CobQ/CobB/MinD/ParA nucleotide binding domain-containing protein (SCO5717) in Streptomyces coelicolor

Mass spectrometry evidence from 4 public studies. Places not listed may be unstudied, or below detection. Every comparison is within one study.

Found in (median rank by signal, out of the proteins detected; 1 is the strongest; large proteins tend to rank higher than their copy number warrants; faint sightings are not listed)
cultured cells; #920 of 1900 (4 studies, 780 to 1200)

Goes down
Streptomyces coelicolor colonies grown on SFM agar | strain 8H1B vs wild type | 2.3x (n=3)
Streptomyces coelicolor colonies grown on SFM agar | strain 9H1B vs wild type | 2.3x (n=3)